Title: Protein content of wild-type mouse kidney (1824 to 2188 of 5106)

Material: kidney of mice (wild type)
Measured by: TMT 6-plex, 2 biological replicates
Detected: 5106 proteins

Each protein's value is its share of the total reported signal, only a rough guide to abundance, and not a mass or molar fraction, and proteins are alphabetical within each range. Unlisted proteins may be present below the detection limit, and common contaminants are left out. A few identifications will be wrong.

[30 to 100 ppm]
Symbol	Description
Aarsd1	Alanyl-tRNA editing protein Aarsd1
Abcb10	ATP-binding cassette sub-family B member 10, mitochondrial
Abcb7	Iron-sulfur clusters transporter ABCB7, mitochondrial
Abcf1	ATP-binding cassette sub-family F member 1
Abhd6	Monoacylglycerol lipase ABHD6
Adck1	AarF domain-containing protein kinase 1
Adrm1	Proteasomal ubiquitin receptor ADRM1
Ago2	Protein argonaute-2
Akap8	A-kinase anchor protein 8
Alg2	Alpha-1,3/1,6-mannosyltransferase ALG2
Alyref	THO complex subunit 4
Ampd3	AMP deaminase 3
Ap1m2	AP-1 complex subunit mu-2
Ap2s1	AP-2 complex subunit sigma
App	Amyloid-beta precursor protein
Arf4	ADP-ribosylation factor 4
Arf5	ADP-ribosylation factor 5
Arhgap18	Rho GTPase-activating protein 18
Arhgap24	Rho GTPase-activating protein 24
Arhgef1	Rho guanine nucleotide exchange factor 1
Arl2	ADP-ribosylation factor-like protein 2
Atg3	Ubiquitin-like-conjugating enzyme ATG3
Bag6	Large proline-rich protein BAG6
Bola2	BolA-like protein 2
Btd	Biotinidase
Bub3	Mitotic checkpoint protein BUB3
Ca4	Carbonic anhydrase 4
Cadm4	Cell adhesion molecule 4
Calu	Calumenin
Cars1	Cysteine--tRNA ligase, cytoplasmic
Casp6	Caspase-6
Casp8	Caspase-8
Cavin2	Caveolae-associated protein 2
Ccdc22	Coiled-coil domain-containing protein 22
Ccdc25	Coiled-coil domain-containing protein 25
Cd82	CD82 antigen
Cdc5l	Cell division cycle 5-like protein
Cdk11b	Cyclin-dependent kinase 11B
Cdk5rap3	CDK5 regulatory subunit-associated protein 3
Cenpv	Centromere protein V
Ces1e	Carboxylesterase 1E
Cfb	Complement factor B
Cfl2	Cofilin-2
Cgn	Cingulin
Chmp4b	Charged multivesicular body protein 4b
Chordc1	Cysteine and histidine-rich domain-containing protein 1
Clip1	CAP-Gly domain-containing linker protein 1
Clpb	Mitochondrial disaggregase
Clptm1	Putative lipid scramblase CLPTM1
Cmas	N-acylneuraminate cytidylyltransferase
Cnn3	Calponin-3
Commd10	COMM domain-containing protein 10
Cops3	COP9 signalosome complex subunit 3
Cops7a	COP9 signalosome complex subunit 7a
Copz1	Coatomer subunit zeta-1
Coq5	2-methoxy-6-polyprenyl-1,4-benzoquinol methylase, mitochondrial
Coro1c	Coronin-1C
Crip2	Cysteine-rich protein 2
Ctbp1	C-terminal-binding protein 1
Ctnnbl1	Beta-catenin-like protein 1
Ctsf	Cathepsin F
Czib	CXXC motif containing zinc binding protein
Dad1	Dolichyl-diphosphooligosaccharide--protein glycosyltransferase subunit DAD1
Dctn4	Dynactin subunit 4
Ddi2	Protein DDI1 homolog 2
Ddx17	Probable ATP-dependent RNA helicase DDX17
Ddx19a	ATP-dependent RNA helicase DDX19A
Dera	Deoxyribose-phosphate aldolase
Dhcr24	Delta(24)-sterol reductase
Dhodh	Dihydroorotate dehydrogenase (quinone), mitochondrial
Dhrs7b	Dehydrogenase/reductase SDR family member 7B
Dis3l2	DIS3-like exonuclease 2
Dnaja1	DnaJ homolog subfamily A member 1
Dnajc8	DnaJ homolog subfamily C member 8
Dpm1	Dolichol-phosphate mannosyltransferase subunit 1
Edc4	Enhancer of mRNA-decapping protein 4
Eef1e1	Eukaryotic translation elongation factor 1 epsilon-1
Efhd2	EF-hand domain-containing protein D2
Efl1	Elongation factor-like GTPase 1
Eif1	Eukaryotic translation initiation factor 1
Eif2b4	Translation initiation factor eIF2B subunit delta
Eif2b5	Translation initiation factor eIF2B subunit epsilon
Eif2s3x	Eukaryotic translation initiation factor 2 subunit 3, X-linked
Eif3j1	Eukaryotic translation initiation factor 3 subunit J-A
Eif4h	Eukaryotic translation initiation factor 4H
Emc2	ER membrane protein complex subunit 2
Epb41l2	Band 4.1-like protein 2
Epcam	Epithelial cell adhesion molecule
Epn1	Epsin-1
Eps15	Epidermal growth factor receptor substrate 15
Eps15l1	Epidermal growth factor receptor substrate 15-like 1
Erbin	Erbin
Erlin1	Erlin-1
Ero1a	ERO1-like protein alpha
Exoc2	Exocyst complex component 2
Exoc3	Exocyst complex component 3
Exoc5	Exocyst complex component 5
Fabp5	Fatty acid-binding protein 5
Fabp7	Fatty acid-binding protein, brain
Faf2	FAS-associated factor 2
Fam151a	Protein FAM151A
Fam210a	Protein FAM210A
Fam98b	Protein FAM98B
Fgb	Fibrinogen beta chain
Fkbp1a	Peptidyl-prolyl cis-trans isomerase FKBP1A
Fkbp2	Peptidyl-prolyl cis-trans isomerase FKBP2
Fkbp9	Peptidyl-prolyl cis-trans isomerase FKBP9
Flot1	Flotillin-1
Fnta	Protein farnesyltransferase/geranylgeranyltransferase type-1 subunit alpha
Folr1	Folate receptor alpha
Fth1	Ferritin heavy chain
Fubp1	Far upstream element-binding protein 1
Fxr1	RNA-binding protein FXR1
G3bp2	Ras GTPase-activating protein-binding protein 2
Galc	Galactocerebrosidase
Gapvd1	GTPase-activating protein and VPS9 domain-containing protein 1
Gfer	FAD-linked sulfhydryl oxidase ALR
Gfus	GDP-L-fucose synthase
Gga1	ADP-ribosylation factor-binding protein GGA1
Ghitm	Growth hormone-inducible transmembrane protein
Glrx2	Glutaredoxin-2, mitochondrial
Glyctk	Glycerate kinase
Gnaq	Guanine nucleotide-binding protein G(q) subunit alpha
Gnl1	Guanine nucleotide-binding protein-like 1
Gorasp2	Golgi reassembly-stacking protein 2
Grsf1	G-rich sequence factor 1
Gsta2	Glutathione S-transferase A2
Gtpbp4	GTP-binding protein 4
Guf1	Translation factor Guf1, mitochondrial
Gvin1	Interferon-induced very large GTPase 1
Gyg1	Glycogenin-1
H2-T3	H-2 class I histocompatibility antigen, TLA(B) alpha chain
Hacd3	Very-long-chain (3R)-3-hydroxyacyl-CoA dehydratase 3
Hccs	Holocytochrome c-type synthase
Hcfc1	Host cell factor 1
Hdac1	Histone deacetylase 1
Hdac6	Protein deacetylase HDAC6
Hdhd5	Haloacid dehalogenase-like hydrolase domain-containing 5
Hebp1	Heme-binding protein 1
Hexa	Beta-hexosaminidase subunit alpha
Hgs	Hepatocyte growth factor-regulated tyrosine kinase substrate
Hint3	Adenosine 5'-monophosphoramidase HINT3
Hm13	Signal peptide peptidase
Hnf4a	Hepatocyte nuclear factor 4-alpha
Hnrnpc	Heterogeneous nuclear ribonucleoproteins C1/C2
Hsd3b4	NADPH-dependent 3-keto-steroid reductase Hsd3b4
Hspa12b	Heat shock 70 kDa protein 12B
Icam1	Intercellular adhesion molecule 1
Idi1	Isopentenyl-diphosphate Delta-isomerase 1
Ifit3	Interferon-induced protein with tetratricopeptide repeats 3
Igbp1	Immunoglobulin-binding protein 1
Igf1r	Insulin-like growth factor 1 receptor
Inpp5f	Phosphatidylinositide phosphatase SAC2
Ipo4	Importin-4
Ipo9	Importin-9
Isca2	Iron-sulfur cluster assembly 2 homolog, mitochondrial
Isg15	Ubiquitin-like protein ISG15
Itga3	Integrin alpha-3
Itih4	Inter alpha-trypsin inhibitor, heavy chain 4
Itpr2	Inositol 1,4,5-trisphosphate-gated calcium channel ITPR2
Iyd	Iodotyrosine deiodinase 1
Kif21a	Kinesin-like protein KIF21A
Kyat1	Kynurenine--oxoglutarate transaminase 1
Lancl1	Glutathione S-transferase LANCL1
Lancl2	LanC-like protein 2
Lasp1	LIM and SH3 domain protein 1
Lims1	LIM and senescent cell antigen-like-containing domain protein 1
Lmcd1	LIM and cysteine-rich domains protein 1
Lnpep	Leucyl-cystinyl aminopeptidase
Lonp2	Lon protease homolog 2, peroxisomal
Lsm2	U6 snRNA-associated Sm-like protein LSm2
Lsm4	U6 snRNA-associated Sm-like protein LSm4
Luc7l2	Putative RNA-binding protein Luc7-like 2
Lyz2	Lysozyme C-2
Macrod1	ADP-ribose glycohydrolase MACROD1
Man2c1	Alpha-mannosidase 2C1
Map4	Microtubule-associated protein 4
Map7	Ensconsin
Mapkapk2	MAP kinase-activated protein kinase 2
Mapre2	Microtubule-associated protein RP/EB family member 2
Mcat	Malonyl-CoA-acyl carrier protein transacylase, mitochondrial
Mcee	Methylmalonyl-CoA epimerase, mitochondrial
Mcm3	DNA replication licensing factor MCM3
Mcm6	DNA replication licensing factor MCM6
Me2	NAD-dependent malic enzyme, mitochondrial
Memo1	Protein MEMO1
Mesd	LRP chaperone MESD
Mia3	Transport and Golgi organization protein 1 homolog
Mpp7	MAGUK p55 subfamily member 7
Mrc2	C-type mannose receptor 2
Mrpl18	Large ribosomal subunit protein uL18m
Mrpl3	Large ribosomal subunit protein uL3m
Mrpl4	Large ribosomal subunit protein uL4m
Mrps15	Small ribosomal subunit protein uS15m
Mrps17	Small ribosomal subunit protein uS17m
Mrps31	Small ribosomal subunit protein mS31
Mrps5	Small ribosomal subunit protein uS5m
Mrps6	Small ribosomal subunit protein bS6m
Mrrf	Ribosome-recycling factor, mitochondrial
Msi2	RNA-binding protein Musashi homolog 2
Mtfr1l	Mitochondrial fission regulator 1-like
Mthfs	5-formyltetrahydrofolate cyclo-ligase
Mtnd1	NADH-ubiquinone oxidoreductase chain 1
Mtnd4	NADH-ubiquinone oxidoreductase chain 4
Mtnd5	NADH-ubiquinone oxidoreductase chain 5
Mtpap	Poly(A) RNA polymerase, mitochondrial
Myo7a	Unconventional myosin-VIIa
Naa10	N-alpha-acetyltransferase 10
Nae1	NEDD8-activating enzyme E1 regulatory subunit
Ncbp1	Nuclear cap-binding protein subunit 1
Nck1	SH2/SH3 adapter protein Nck1
Ndufa3	NADH dehydrogenase [ubiquinone] 1 alpha subcomplex subunit 3
Nedd8	Ubiquitin-like protein NEDD8
Nek7	Serine/threonine-protein kinase Nek7
Nhlrc3	NHL repeat-containing protein 3
Nid1	Nidogen-1
Nif3l1	NIF3-like protein 1
Nme3	Nucleoside diphosphate kinase 3
Nmnat3	Nicotinamide/nicotinic acid mononucleotide adenylyltransferase 3
Nmral1	NmrA-like family domain-containing protein 1
Nop58	Nucleolar protein 58
Nucb2	Nucleobindin-2
Nudt2	Bis(5'-nucleosyl)-tetraphosphatase [asymmetrical]
Nup155	Nuclear pore complex protein Nup155
Nup98	Nuclear pore complex protein Nup98-Nup96
Nxf1	Nuclear RNA export factor 1
Osbpl1a	Oxysterol-binding protein-related protein 1
Pacsin3	Protein kinase C and casein kinase II substrate protein 3
Pafah1b3	Platelet-activating factor acetylhydrolase IB subunit alpha1
Paip1	Polyadenylate-binding protein-interacting protein 1
Pbdc1	Protein PBDC1
Pbrm1	Protein polybromo-1
Pcbd2	Pterin-4-alpha-carbinolamine dehydratase 2
Pcmt1	Protein-L-isoaspartate(D-aspartate) O-methyltransferase
Pdcd5	Programmed cell death protein 5
Pdia5	Protein disulfide-isomerase A5
Pdpr	Pyruvate dehydrogenase phosphatase regulatory subunit, mitochondrial
Pds5a	Sister chromatid cohesion protein PDS5 homolog A
Pds5b	Sister chromatid cohesion protein PDS5 homolog B
Phf5a	PHD finger-like domain-containing protein 5A
Pkp4	Plakophilin-4
Plcd1	1-phosphatidylinositol 4,5-bisphosphate phosphodiesterase delta-1
Plin3	Perilipin-3
Pm20d1	N-fatty-acyl-amino acid synthase/hydrolase PM20D1
Pnpo	Pyridoxine-5'-phosphate oxidase
Polr2b	DNA-directed RNA polymerase II subunit RPB2
Pomgnt1	Protein O-linked-mannose beta-1,2-N-acetylglucosaminyltransferase 1
Ppih	Peptidyl-prolyl cis-trans isomerase H
Ppm1h	Protein phosphatase 1H
Ppme1	Protein phosphatase methylesterase 1
Ppp1ca	Serine/threonine-protein phosphatase PP1-alpha catalytic subunit
Ppp1r21	Protein phosphatase 1 regulatory subunit 21
Prkra	Interferon-inducible double-stranded RNA-dependent protein kinase activator A
Prpf40a	Pre-mRNA-processing factor 40 homolog A
Prps2	Ribose-phosphate pyrophosphokinase 2
Prpsap1	Phosphoribosyl pyrophosphate synthase-associated protein 1
Prpsap2	Phosphoribosyl pyrophosphate synthase-associated protein 2
Prrc1	Protein PRRC1
Prxl2b	Prostamide/prostaglandin F synthase
Psme3	Proteasome activator complex subunit 3
Psph	Phosphoserine phosphatase
Ptk2	Focal adhesion kinase 1
Pxn	Paxillin
Qrsl1	Glutamyl-tRNA(Gln) amidotransferase subunit A, mitochondrial
Rab27a	Ras-related protein Rab-27A
Rab8a	Ras-related protein Rab-8A
Rai14	Ankycorbin
Rbbp4	Histone-binding protein RBBP4
Rbbp7	Histone-binding protein RBBP7
Rbm8a	RNA-binding protein 8A
Rbp1	Retinol-binding protein 1
Rcc1	Regulator of chromosome condensation
Rcn1	Reticulocalbin-1
Rhoc	Rho-related GTP-binding protein RhoC
Rp2	Protein XRP2
Rpl36	Large ribosomal subunit protein eL36
Rprd1b	Regulation of nuclear pre-mRNA domain-containing protein 1B
Rps23	Small ribosomal subunit protein uS12
Rps27a	Ubiquitin-ribosomal protein eS31 fusion protein
Rtn4	Reticulon-4
Safb	Scaffold attachment factor B1
Sars2	Serine--tRNA ligase, mitochondrial
Scrib	Protein scribble homolog
Sdr9c7	Short-chain dehydrogenase/reductase family 9C member 7
Sec11a	Signal peptidase complex catalytic subunit SEC11A
Sec61a1	Protein transport protein Sec61 subunit alpha isoform 1
Sec62	Translocation protein SEC62
Sepsecs	O-phosphoseryl-tRNA(Sec) selenium transferase
Septin9	Septin-9
Serpina1a	Alpha-1-antitrypsin 1-1
Serpinf1	Pigment epithelium-derived factor
Sf1	Splicing factor 1
Sf3b6	Splicing factor 3B subunit 6
Sfn	14-3-3 protein sigma
Sgk2	Serine/threonine-protein kinase Sgk2
Sh3bgrl2	SH3 domain-binding glutamic acid-rich-like protein 2
Sh3gl2	Endophilin-A1
Slc22a6	Solute carrier family 22 member 6
Slc25a21	Mitochondrial 2-oxodicarboxylate carrier
Slc25a31	ADP/ATP translocase 4
Slc2a1	Solute carrier family 2, facilitated glucose transporter member 1
Slc30a9	Proton-coupled zinc antiporter SLC30A9, mitochondrial
Slc5a11	Sodium/myo-inositol cotransporter 2
Slc5a12	Sodium-coupled monocarboxylate transporter 2
Slk	STE20-like serine/threonine-protein kinase
Smpdl3a	Cyclic GMP-AMP phosphodiesterase SMPDL3A
Smu1	WD40 repeat-containing protein SMU1
Snrnp40	U5 small nuclear ribonucleoprotein 40 kDa protein
Snrpa	U1 small nuclear ribonucleoprotein A
Snrpd1	Small nuclear ribonucleoprotein Sm D1
Snrpe	Small nuclear ribonucleoprotein E
Snx18	Sorting nexin-18
Snx8	Sorting nexin-8
Spag9	C-Jun-amino-terminal kinase-interacting protein 4
Srrm1	Serine/arginine repetitive matrix protein 1
Stard10	START domain-containing protein 10
Stx12	Syntaxin-12
Sumo2	Small ubiquitin-related modifier 2
Supt5h	Transcription elongation factor SPT5
Syap1	Synapse-associated protein 1
Sypl1	Synaptophysin-like protein 1
Tango2	Transport and Golgi organization 2 homolog
Tars2	Threonine--tRNA ligase, mitochondrial
Tbc1d9b	TBC1 domain family member 9B
Tbce	Tubulin-specific chaperone E
Tbl2	Transducin beta-like protein 2
Tcerg1	Transcription elongation regulator 1
Them4	Acyl-coenzyme A thioesterase THEM4
Thrap3	Thyroid hormone receptor-associated protein 3
Timm29	Mitochondrial import inner membrane translocase subunit Tim29
Timm8a1	Mitochondrial import inner membrane translocase subunit Tim8 A
Timm9	Mitochondrial import inner membrane translocase subunit Tim9
Tmem135	Transmembrane protein 135
Tmem43	Transmembrane protein 43
Tom1l2	TOM1-like protein 2
Tpk1	Thiamine pyrophosphokinase 1
Trappc2l	Trafficking protein particle complex subunit 2-like protein
Tsc22d1	TSC22 domain family protein 1
Tsnax	Translin-associated protein X
Ttll12	Tubulin--tyrosine ligase-like protein 12
Txndc12	Thioredoxin domain-containing protein 12
Uba5	Ubiquitin-like modifier-activating enzyme 5
Uba6	Ubiquitin-like modifier-activating enzyme 6
Ube2v2	Ubiquitin-conjugating enzyme E2 variant 2
Ube4a	Ubiquitin conjugation factor E4 A
Ubtf	Nucleolar transcription factor 1
Uchl1	Ubiquitin carboxyl-terminal hydrolase isozyme L1
Uck1	Uridine-cytidine kinase 1
Ufd1	Ubiquitin recognition factor in ER-associated degradation protein 1
Ufsp2	Ufm1-specific protease 2
Uroc1	Urocanate hydratase
Usp15	Ubiquitin carboxyl-terminal hydrolase 15
Vapa	Vesicle-associated membrane protein-associated protein A
Vps25	Vacuolar protein-sorting-associated protein 25
Vps28	Vacuolar protein sorting-associated protein 28 homolog
Vps33b	Vacuolar protein sorting-associated protein 33B
Vps35l	VPS35 endosomal protein-sorting factor-like
Vps45	Vacuolar protein sorting-associated protein 45
Vps4b	Vacuolar protein sorting-associated protein 4B
Vps53	Vacuolar protein sorting-associated protein 53 homolog
Wasf2	Actin-binding protein WASF2
Yars2	Tyrosine--tRNA ligase, mitochondrial
Yme1l1	ATP-dependent zinc metalloprotease YME1L1
Ywhab	14-3-3 protein beta/alpha
Zranb2	Zinc finger Ran-binding domain-containing protein 2